**Drosophila melanogaster Lon, Lon protease homolog, mitochondrial [Q7KUT2]**

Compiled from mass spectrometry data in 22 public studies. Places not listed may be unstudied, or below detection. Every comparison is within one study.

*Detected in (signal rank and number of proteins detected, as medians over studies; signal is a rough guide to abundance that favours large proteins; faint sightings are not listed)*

- S2R+ cells	rank 340 of 4200 (1 study)
- testis	rank 420 of 5700 (1 study)
- flight muscle	rank 390 of 2200 (1 study)
- head	rank 680 of 4600 (4 studies, 600 to 1100)
- midgut	rank 780 of 2400 (1 study)
- male accessory gland	rank 670 of 1500 (1 study)
- whole body	rank 1100 of 3100 (3 studies, 950 to 1200)
- prepupa	rank 1900 of 6900 (1 study)
- larva	rank 1700 of 5100 (2 studies, 1600 to 1900)

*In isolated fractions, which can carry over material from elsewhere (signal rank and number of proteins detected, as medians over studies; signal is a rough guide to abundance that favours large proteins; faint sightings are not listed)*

- Kc167 cells, nucleus	rank 140 of 3600 (1 study)
- S2 cells, lipid droplets	rank 770 of 4100 (1 study)
- L2-4 cells, membranes	rank 830 of 3900 (1 study)
- L2-4 cells, final pellet	rank 780 of 3300 (1 study)

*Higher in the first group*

- Virilizer knockdown vs lacZ control knockdown, in Drosophila S2R+ cells: 1.6-fold (n=4)
- RpS3 heterozygous mutant vs wild type, in wing imaginal discs of third-instar larvae of Drosophila melanogaster: 1.6-fold (n=3)

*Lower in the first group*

- salm knockdown vs wild type, in indirect flight muscles of adult Drosophila melanogaster: 1.8-fold (n=2)

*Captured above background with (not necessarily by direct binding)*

- Golgi Mgat2-TurboID vs cytosolic V5-TurboID labeling, in NeutrAvidin pull-downs of biotinylated proteins from fat body of Drosophila melanogaster larvae 6 h after wing imaginal disc ablation: 3.4-fold (n=3)
- anti-BRP immunoprecipitation vs IgG control, in immunoprecipitates from synaptosome preparations of adult Drosophila melanogaster heads: 61-fold (n=4)
- HA-LUBEL 1-872 pull-down vs LacZ control, in anti-HA pull-downs from body-wall carcass of third-instar Drosophila melanogaster larvae expressing the transgene in muscle (Mef2-GAL4): 3.7-fold (n=2)
- double-stranded ISD vs single-stranded ISD DNA, in nucleic acid affinity pull-downs from lysates of Drosophila melanogaster S2 cells: 5.5-fold (n=3)

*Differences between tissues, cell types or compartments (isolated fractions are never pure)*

- jump muscle vs flight muscle, in Drosophila melanogaster: 3.9-fold lower (n=2)